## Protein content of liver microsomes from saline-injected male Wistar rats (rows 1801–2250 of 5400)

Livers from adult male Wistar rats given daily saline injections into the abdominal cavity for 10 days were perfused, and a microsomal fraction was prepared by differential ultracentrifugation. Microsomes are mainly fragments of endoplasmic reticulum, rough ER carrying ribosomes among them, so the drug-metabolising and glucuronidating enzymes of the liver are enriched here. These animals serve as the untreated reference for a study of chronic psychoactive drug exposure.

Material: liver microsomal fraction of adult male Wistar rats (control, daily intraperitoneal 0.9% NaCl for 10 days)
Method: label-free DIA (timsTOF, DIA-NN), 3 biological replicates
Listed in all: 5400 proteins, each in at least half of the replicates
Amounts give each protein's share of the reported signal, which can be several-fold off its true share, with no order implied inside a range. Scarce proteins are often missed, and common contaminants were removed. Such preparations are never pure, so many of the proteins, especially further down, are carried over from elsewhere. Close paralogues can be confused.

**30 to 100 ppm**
2510039O18Rikl RIKEN cDNA 2510039O18 gene like
A0ABK0L975 Ig-like domain-containing protein
A0ABK0LEA9 Ig-like domain-containing protein
A0ABK0M4I6 Ig-like domain-containing protein
Aars1 Alanine--tRNA ligase, cytoplasmic
Abcb7 Iron-sulfur clusters transporter ABCB7, mitochondrial
Abcc2 ATP-binding cassette sub-family C member 2
Abcc6 ATP-binding cassette sub-family C member 6
Abcf1 ATP-binding cassette sub-family F member 1
Abcg3l2 ATP-binding cassette, subfamily G (WHITE), member 3-like 3
Abhd13 Protein ABHD13
Abhd5 1-acylglycerol-3-phosphate O-acyltransferase ABHD5
Acadsb Short/branched chain specific acyl-CoA dehydrogenase, mitochondrial
Aco2 Aconitate hydratase, mitochondrial
Acsf2 Medium-chain acyl-CoA ligase ACSF2, mitochondrial
Acss3 Acyl-CoA synthetase short-chain family member 3, mitochondrial
Actl6a Actin-like protein 6A
Actn1 Alpha-actinin-1
Actr1b Actin related protein 1B
Adh4 All-trans-retinol dehydrogenase [NAD(+)] ADH4
Adhfe1 Hydroxyacid-oxoacid transhydrogenase, mitochondrial
Agxt Alanine--glyoxylate aminotransferase
Ahnak AHNAK nucleoprotein
Amfr E3 ubiquitin-protein ligase AMFR
Anapc2 Anaphase-promoting complex subunit 2
Anapc7 Anaphase promoting complex subunit 7
Ano10 Anoctamin
Anp32a Acidic leucine-rich nuclear phosphoprotein 32 family member
Anp32b Acidic leucine-rich nuclear phosphoprotein 32 family member B
Anxa1 Annexin A1
Ap1s1 AP complex subunit sigma
Apoa5 Apolipoprotein A-V
Araf Serine/threonine-protein kinase A-Raf
Arf6 ADP-ribosylation factor 6
Armc1 Armadillo repeat-containing protein 1
Armc8 Armadillo repeat-containing protein 8
Atp1b1 Sodium/potassium-transporting ATPase subunit beta-1
Atp6v1d V-type proton ATPase subunit D
Atp6v1e1 V-type proton ATPase subunit E 1
Atp6v1g1 V-type proton ATPase subunit G
Atp6v1h V-type proton ATPase subunit H
B3gat3 Galactosylgalactosylxylosylprotein 3-beta-glucuronosyltransferase
B4galt1 Beta-1,4-galactosyltransferase
B4gat1 Beta-1,4-glucuronyltransferase 1
Bag6 Large proline-rich protein BAG6
Bcas2 Pre-mRNA-splicing factor SPF27
Bcl2l13 Bcl2-like 13
Bco2 Carotenoid-cleaving dioxygenase, mitochondrial
Bcs1l Mitochondrial chaperone BCS1
Bgn Biglycan
Bri3bp Bri3 binding protein
Btd Biotinidase
C1galt1 Glycoprotein-N-acetylgalactosamine 3-beta-galactosyltransferase 1
C1galt1c1 C1GALT1-specific chaperone 1
C1h11orf98 Similar to human chromosome 11 open reading frame 98
C1qb Complement C1q subcomponent subunit B
C1s Complement C1s subcomponent
C8a Complement C8 alpha chain
C8b Complement component C8 beta chain
C9h2orf72 Similar to human chromosome 2 open reading frame 72
Carm1 Translocase of inner mitochondrial membrane 29
Casc3 Protein CASC3
Ccdc12 Coiled-coil domain containing 12
Ccdc167 Coiled-coil domain-containing protein 167
Ccdc51 Mitochondrial potassium channel
Cd14 Monocyte differentiation antigen CD14
Cd59 CD59 glycoprotein
Cd9 CD9 antigen
Cdc23 Cell division cycle protein 23 homolog
Cdc37 Hsp90 co-chaperone Cdc37
Cdc40 Pre-mRNA-processing factor 17
Cdh2 Cadherin-2
Chid1 Chitinase domain-containing protein 1
Chp1 Calcineurin B homologous protein 1
Clcc1 Chloride channel CLIC-like protein 1
Clic4 Chloride intracellular channel protein
Cmtm6 CKLF-like MARVEL transmembrane domain containing 6
Coa6 Cytochrome c oxidase assembly factor 6
Col14a1 Collagen alpha-1(XIV) chain
Col18a1 Collagen type XVIII alpha 1 chain
Col6a3 Collagen type VI alpha 3 chain
Colgalt1 procollagen galactosyltransferase
Copg2 Coatomer subunit gamma
Cops6 COP9 signalosome complex subunit 6
Copz1 Coatomer subunit zeta
Cpne3 Copine 3
Cpsf2 Cleavage and polyadenylation specificity factor subunit 2
Cpsf6 Cleavage and polyadenylation specificity factor subunit 6
Cpt2 Carnitine O-palmitoyltransferase 2, mitochondrial
Cr1l Complement component receptor 1-like protein
Creb1 Cyclic AMP-responsive element-binding protein 1
Crnkl1 Crooked neck-like protein 1
Cryz Quinone oxidoreductase
Ctnnb1 Catenin beta-1
Ctsf Cathepsin F
Cul4a Cullin-4A
Dcaf8 DDB1- and CUL4-associated factor 8
Dctn2 Dynactin subunit 2
Dcun1d1 DCN1-like protein
Dcxr L-xylulose reductase
Ddah1 N(G),N(G)-dimethylarginine dimethylaminohydrolase 1
Ddi2 DNA damage inducible 1 homolog 2
Ddx17 RNA helicase
Ddx23 RNA helicase
Ddx3x RNA helicase
Ddx6 Probable ATP-dependent RNA helicase DDX6
Derl2 Derlin
Des Desmin
Dhodh Dihydroorotate dehydrogenase (quinone), mitochondrial
Dhrs3 Dehydrogenase/reductase 3
Dicer1 ribonuclease III
Dis3l2 DIS3-like exonuclease 2
Dnajb12 DnaJ heat shock protein family (Hsp40) member B12
Dnajc1 DnaJ homolog subfamily C member 1
Dnajc10 DnaJ homolog subfamily C member 10
Dnajc11 DnaJ homolog subfamily C member 11
Dync1li1 Cytoplasmic dynein 1 light intermediate chain 1
Dync1li2 Cytoplasmic dynein 1 light intermediate chain 2
Dysf Dysferlin
Ech1 Delta(3,5)-Delta(2,4)-dienoyl-CoA isomerase, mitochondrial
Echdc3 Enoyl-CoA hydratase domain-containing protein 3, mitochondrial
Ehd3 EH domain-containing protein 3
Ei24 Etoposide-induced protein 2.4 homolog
Eif2b4 Translation initiation factor eIF2B subunit delta
Eif3i Eukaryotic translation initiation factor 3 subunit I
Eif3m Eukaryotic translation initiation factor 3 subunit M
Eif5 Eukaryotic translation initiation factor 5
Eif5a Eukaryotic translation initiation factor 5A-1
Eloc Elongin-C
Elp1 Elongator complex protein 1
Emc10 ER membrane protein complex subunit 10
ENSRNOG00000070192 Ig-like domain-containing protein
Epb41l2 Erythrocyte membrane protein band 4.1-like 2
Epb41l5 Band 4.1-like protein 5
Ephx2 Bifunctional epoxide hydrolase 2
Epm2a Laforin
Ermp1 Endoplasmic reticulum metallopeptidase 1
F11r Junctional adhesion molecule A
F9 Coagulation factor IX
Fahd2a Oxaloacetate tautomerase Fahd2a, mitochondrial
Fam136a Protein FAM136A
Fam177a1 Family with sequence similarity 177, member A1
Farp2 FERM, ARH/RhoGEF and pleckstrin domain protein 2
Farsa Phenylalanine--tRNA ligase alpha subunit
Fermt2 FERM domain containing kindlin 2
Fxr1 RNA-binding protein FXR1
Fyttd1 UAP56-interacting factor
Galm Galactose mutarotase
Gba1 Glucosylceramidase
Gcat Glycine C-acetyltransferase
Gchfr GTP cyclohydrolase 1 feedback regulatory protein
Gclc Glutamate--cysteine ligase catalytic subunit
Gcn1 Stalled ribosome sensor GCN1
Gde1 Glycerophosphodiester phosphodiesterase 1
Gdi1 Rab GDP dissociation inhibitor alpha
Gdpd1 Lysophospholipase D GDPD1
Gemin5 Gem-associated protein 5
Gfpt1 Glutamine--fructose-6-phosphate aminotransferase [isomerizing] 1
Ggct gamma-glutamylcyclotransferase
Ggt5 Glutathione hydrolase 5 proenzyme
Gid8 GID complex subunit 8 homolog
Glb1 Beta-galactosidase
Glyatl1 Glycine N-acyltransferase-like protein
Glyr1 Cytokine-like nuclear factor N-PAC
Gmpr2 GMP reductase
Gnas Guanine nucleotide-binding protein G(s) subunit alpha isoforms short
Gnb1 Guanine nucleotide-binding protein G(I)/G(S)/G(T) subunit beta-1
Gne Bifunctional UDP-N-acetylglucosamine 2-epimerase/N-acetylmannosamine kinase
Gnl3 Guanine nucleotide-binding protein-like 3
Golga5 Golgin subfamily A member 5
Golgb1 Golgin B1
Golm1 Golgi membrane protein 1
Golt1b Golgi transport 1B
Gosr1 Golgi SNAP receptor complex member 1
Gphn Gephyrin
Gpr182 G-protein coupled receptor 182
Gpr89b G protein-coupled receptor 89B
Gpt Alanine aminotransferase 1
Grwd1 Glutamate-rich WD repeat-containing protein 1
H2az1 Histone H2A.Z
Hdlbp Vigilin
Herpud1 Homocysteine inducible ER protein with ubiquitin like domain 1
Hibadh 3-hydroxyisobutyrate dehydrogenase, mitochondrial
Hook3 Protein Hook homolog 3
Hs2st1 Heparan sulfate 2-O-sulfotransferase 1
Hspa1a/Hspa1b Heat shock 70 kDa protein 1A
Htra2 Serine protease HTRA2, mitochondrial
Iah1 Isoamyl acetate-hydrolyzing esterase 1 homolog
Idh2 Isocitrate dehydrogenase [NADP], mitochondrial
Idi1 Isopentenyl-diphosphate Delta-isomerase 1
Ifi47 Interferon gamma inducible protein 47
Igf1 Insulin-like growth factor 1
Igfals Insulin-like growth factor-binding protein complex acid labile subunit
Igfbp4 Insulin-like growth factor-binding protein 4
Il1rap Interleukin-1 receptor accessory protein
Il6st Interleukin-6 receptor subunit beta
Ilk Scaffold protein ILK
Irgm2 Immunity-related GTPase family M member 2
Itga1 Integrin alpha-1
Itgav Integrin subunit alpha V
Itgax Integrin subunit alpha X
Itgb2 Integrin beta
Itgb3 Integrin beta-3
Itih3 Inter-alpha-trypsin inhibitor heavy chain H3
Itpa Inosine triphosphate pyrophosphatase
Ivd Isovaleryl-CoA dehydrogenase, mitochondrial
Kank2 KN motif and ankyrin repeat domain-containing protein 2
Khsrp Far upstream element-binding protein 2
Kif1c Kinesin family member 1C
Lamtor1 Ragulator complex protein LAMTOR1
Lamtor2 Late endosomal/lysosomal adaptor, MAPK and MTOR activator 2
Las1l LAS1-like, ribosome biogenesis factor
Lbr Delta(14)-sterol reductase LBR
Letmd1 LETM1 domain containing 1
Lmf1 Lipase maturation factor
LOC102548286 Peroxisomal biogenesis factor 19
Lonp2 Lon protease homolog 2, peroxisomal
Lsm1 U6 snRNA-associated Sm-like protein LSm1
Lsm8 U6 snRNA-associated Sm-like protein LSm8
Luc7l2 RNA-binding protein Luc7-like
Lyn Tyrosine-protein kinase Lyn
Man1b1 Endoplasmic reticulum mannosyl-oligosaccharide 1,2-alpha-mannosidase
Map4 Microtubule-associated protein
Marchf5 E3 ubiquitin-protein ligase MARCHF5
Mbl1 Mannose-binding protein A
Mbnl1 Muscleblind-like protein 1
Mcu Calcium uniporter protein
Mfap4 Microfibril associated protein 4
Mgat2 Alpha-1,6-mannosyl-glycoprotein 2-beta-N-acetylglucosaminyltransferase
Micos13 MICOS complex subunit MIC13
Mlycd Malonyl-CoA decarboxylase, mitochondrial
Mprip Myosin phosphatase Rho-interacting protein
Mpst 3-mercaptopyruvate sulfurtransferase
Mreg Melanoregulin
Mrpl11 Large ribosomal subunit protein uL11m
Mrpl13 Mitochondrial ribosomal protein L13
Mrpl17 Large ribosomal subunit protein bL17m
Mrpl21 Large ribosomal subunit protein bL21m
Mrpl23 Large ribosomal subunit protein uL23m
Mrpl24 Large ribosomal subunit protein uL24m
Mrpl28 Large ribosomal subunit protein bL28m
Mrpl30 Large ribosomal subunit protein uL30m
Mrpl32 Large ribosomal subunit protein bL32m
Mrpl44 Large ribosomal subunit protein mL44
Mrpl46 Large ribosomal subunit protein mL46
Mrpl49 Large ribosomal subunit protein mL49
Mrps15 Small ribosomal subunit protein uS15m
Mrps16 Small ribosomal subunit protein bS16m
Mrps18b Small ribosomal subunit protein mS40
Mrps21 Mitochondrial ribosomal protein S21
Mrps22 Mitochondrial ribosomal protein S22
Mrps25 Small ribosomal subunit protein mS25
Mrps31 Small ribosomal subunit protein mS31
Mrps7 Small ribosomal subunit protein uS7m
Msn Moesin
Msr1 Macrophage scavenger receptor 1
Mt-nd1 NADH-ubiquinone oxidoreductase chain 1
Mt-nd4 NADH-ubiquinone oxidoreductase chain 4
Mtap S-methyl-5'-thioadenosine phosphorylase
Mtfp1 Mitochondrial fission process protein 1
Mtfr1l Mitochondrial fission regulator 1-like
Mycbp2 E3 ubiquitin-protein ligase MYCBP2
Myef2 Myelin expression factor 2
Myo1c Unconventional myosin-Ic
Myo1d Unconventional myosin-Id
Nagpa N-acetylglucosamine-1-phosphodiester alpha-N-acetylglucosaminidase
Nap1l4 Nucleosome assembly protein 1-like 4
Napg Gamma-soluble NSF attachment protein
Nars1 Asparagine--tRNA ligase, cytoplasmic
Nckap1 Nck-associated protein 1
Ndst1 Bifunctional heparan sulfate N-deacetylase/N-sulfotransferase 1
Ndufa3 NADH dehydrogenase [ubiquinone] 1 alpha subcomplex subunit 3
Ndufa7 NADH dehydrogenase [ubiquinone] 1 alpha subcomplex subunit 7
Ndufaf1 Complex I intermediate-associated protein 30, mitochondrial
Ndufaf3 NADH dehydrogenase [ubiquinone] 1 alpha subcomplex assembly factor 3
Nedd8 Ubiquitin-like protein NEDD8
Ninj1 Ninjurin-1
Nipsnap3a Nipsnap homolog 3A (C. elegans)
Nlrx1 NLR family member X1
Nop2 Nucleolar protein 1
Nsf Vesicle-fusing ATPase
Ntpcr Nucleoside-triphosphatase, cancer-related
Oasl 2'-5'-oligoadenylate synthase-like protein 1
Ociad2 OCIA domain containing 2
Ormdl2 ORMDL sphingolipid biosynthesis regulator 2
P16391 RT1 class I histocompatibility antigen, AA alpha chain
Paics Bifunctional phosphoribosylaminoimidazole carboxylase/phosphoribosylaminoimidazole succinocarboxamide synthetase
Palmd Palmdelphin
Parp1 Poly [ADP-ribose] polymerase 1
Parp12 Protein mono-ADP-ribosyltransferase PARP12
Parp14 Poly [ADP-ribose] polymerase
Pck1 Phosphoenolpyruvate carboxykinase, cytosolic [GTP]
Pcsk9 Proprotein convertase subtilisin/kexin type 9
Pdxkl1 Pyridoxal kinase
Pelp1 Proline-, glutamic acid- and leucine-rich protein 1
Pex14 Peroxisomal membrane protein PEX14
Pex5 Peroxisomal targeting signal 1 receptor
Pfas Phosphoribosylformylglycinamidine synthase
Pfkfb1 6-phosphofructo-2-kinase/fructose-2,6-bisphosphatase 1
Pfkl ATP-dependent 6-phosphofructokinase, liver type
Pgls 6-phosphogluconolactonase
Pip4p2 Type 2 phosphatidylinositol 4,5-bisphosphate 4-phosphatase
Pipox Pipecolic acid and sarcosine oxidase
Plbd2 Putative phospholipase B-like 2
Plin3 Perilipin
Plod3 Multifunctional procollagen lysine hydroxylase and glycosyltransferase LH3
Plpbp Pyridoxal phosphate homeostasis protein
Plrg1 Pleiotropic regulator 1
Plxnb2 Plexin-B2
Pnn Pinin
Pnpla7 lysophospholipase
Poldip2 DNA polymerase delta interacting protein 2
Polr2a DNA-directed RNA polymerase subunit
Ppil1 Peptidyl-prolyl cis-trans isomerase
Ppm1a Protein phosphatase 1A
Ppox Amine oxidase
Ppp1r3b Protein phosphatase 1 regulatory subunit 3B
Praf2 PRA1 family protein
Prkag1 5'-AMP-activated protein kinase subunit gamma-1
Prkar2a cAMP-dependent protein kinase type II-alpha regulatory subunit
Prmt5 Protein arginine N-methyltransferase 5
Proc Vitamin K-dependent protein C
Proz Vitamin K-dependent protein Z
Prpf31 U4/U6 small nuclear ribonucleoprotein Prp31
Prpf40a Pre-mRNA processing factor 40 homolog A
Prpsap1 Phosphoribosyl pyrophosphate synthase-associated protein 1
Ptcd1 Pentatricopeptide repeat-containing protein 1, mitochondrial
Ptges2 Prostaglandin E synthase 2
Ptges3 Prostaglandin E synthase 3
Ptgis Prostacyclin synthase
Ptgs1 Prostaglandin G/H synthase 1
Purg Purine-rich element binding protein G
Rab21 Ras-related protein Rab-21
Rab35 Ras-related protein Rab-35
Rab43 Ras-related protein Rab-43
Rabep2 Rab GTPase-binding effector protein 2
Rabl3 Rab-like protein 3
Ran GTP-binding nuclear protein Ran
Rbbp7 Histone-binding protein RBBP7
Rbks Ribokinase
Rbm22 Pre-mRNA-splicing factor RBM22
Rcn1 Reticulocalbin-1
Rint1 RAD50-interacting protein 1
Rmdn1 Regulator of microtubule dynamics protein 1
Rmdn3 Regulator of microtubule dynamics protein 3
Rnase4 Ribonuclease 4
Rnf121 Ring finger protein 121
Romo1 Reactive oxygen species modulator 1
Rps4x-ps13 Small ribosomal subunit protein eS4
Rragc Ras-related GTP-binding protein
Rras Ras-related protein R-Ras
Rsrc1 Serine/Arginine-related protein 53
RT1-CE4 MHC class I protein
S100a10 Protein S100-A10
Safb Scaffold attachment factor B1
Sap18 Histone deacetylase complex subunit SAP18
Scamp4 Secretory carrier-associated membrane protein
Sec24b SEC24 homolog B, COPII coat complex component
Sec62 Translocation protein SEC62
Serinc1 Serine incorporator 1
Serpina10 Protein Z-dependent protease inhibitor
Serpinf1 Serine (Or cysteine) peptidase inhibitor, clade F, member 1
Sfpq Splicing factor proline and glutamine rich
Sfxn2 Sidoreflexin
Sirt2 NAD-dependent protein deacetylase
Slc12a9 Solute carrier family 12 member 9
Slc27a1 long-chain-fatty-acid--CoA ligase
Slc28a2 Sodium/nucleoside cotransporter 2
Slc31a1 High affinity copper uptake protein 1
Slc35a3 UDP-N-acetylglucosamine transporter
Slc35d1 Solute carrier family 35 member D1
Slc35e2b Solute carrier family 35, member E2B
Slc35f6 Solute carrier family 35 member F6
Slc38a10 Solute carrier family 38 member 10
Slco2a1 Solute carrier organic anion transporter family member 2A1
Smpd1 Sphingomyelin phosphodiesterase
Smpd2 Sphingomyelin phosphodiesterase 2
Smu1 WD40 repeat-containing protein SMU1
Snap29 Synaptosomal-associated protein 29
Snw1 SNW domain-containing protein 1
Son Protein SON
Spink1l Serine protease inhibitor Kazal-type 1-like
Spns1 Protein spinster homolog 1
Sppl2a Signal peptide peptidase-like 2A
Spr Sepiapterin reductase
Srsf10 Serine and arginine rich splicing factor 10
Srsf9 Serine/arginine-rich splicing factor 9
St13 Hsc70-interacting protein
Stip1 Stress-induced-phosphoprotein 1
Stk16 Serine/threonine-protein kinase 16
Sts Steryl-sulfatase
Stx5 Syntaxin-5
Sult2a1 Sulfotransferase 2A1
Sumf2 Inactive C-alpha-formylglycine-generating enzyme 2
Susd2 Sushi domain containing 2
Taok3 Serine/threonine-protein kinase TAO3
Tapt1 Transmembrane anterior posterior transformation 1
Tarbp2 RISC-loading complex subunit TARBP2
Tbc1d15 TBC1 domain family, member 15
Tbca Tubulin-specific chaperone A
Tbcb Tubulin-folding cofactor B
Thoc5 THO complex subunit 5 homolog
Tm9sf1 Transmembrane 9 superfamily member 1
Tmed3 Transmembrane emp24 domain-containing protein 3
Tmem168 Transmembrane protein 168
Tmem214 Transmembrane protein 214
Tmem254 Transmembrane protein 254
Tmf1 TATA element modulatory factor 1
Tmtc3 dolichyl-phosphate-mannose--protein mannosyltransferase
Tpp1 Tripeptidyl-peptidase 1
Trappc12 Trafficking protein particle complex subunit 12
Trim28 Transcription intermediary factor 1-beta
Tsc2 Tuberin
Ttc17 Tetratricopeptide repeat protein 17
Ttc36 Tetratricopeptide repeat protein 36
Txnl1 Thioredoxin-like protein 1
Tymp Thymidine phosphorylase
Tyw1 tRNA 4-demethylwyosine synthase (AdoMet-dependent)
Ube2j1 Ubiquitin-conjugating enzyme E2, J1
Ube2n Ubiquitin-conjugating enzyme E2 N
Ube2v2 Ubiquitin-conjugating enzyme E2 variant 2
Ubfd1 Ubiquitin family domain containing 1
Uqcc1 Ubiquinol-cytochrome c reductase complex assembly factor 1
Use1 Vesicle transport protein USE1
Ust5r Integral membrane transport protein UST5r
Vac14 Protein VAC14 homolog
Vnn1 Pantetheinase
Vti1a Vesicle transport through interaction with t-SNAREs 1A
Vwa5a von Willebrand factor A domain containing 5A
Wdr11 WD repeat domain 11
Wfs1 Wolframin ER transmembrane glycoprotein
Xpnpep1 Xaa-Pro aminopeptidase 1
Xrcc6 X-ray repair cross complementing 6
Xrn1 5'-3' exoribonuclease 1
Xylb Xylulose kinase
Yars1 Tyrosine--tRNA ligase, cytoplasmic
Yif1b Protein YIF1
Yipf3 Protein YIPF3
Yipf4 Protein YIPF4
Ypel5 Protein yippee-like
Ywhah 14-3-3 protein eta
Ywhaq 14-3-3 protein theta
Zbtb20 Zinc finger and BTB domain containing 20
Zc3hav1 Zinc finger CCCH-type antiviral protein 1
Zcchc8 Zinc finger CCHC domain-containing protein 8
Zfp568 Zinc finger protein 568
Zfpl1 Zinc finger protein-like 1
Zfr Zinc finger RNA-binding protein
Zgpat Zinc finger CCCH-type with G patch domain-containing protein
Zw10 Centromere/kinetochore protein zw10 homolog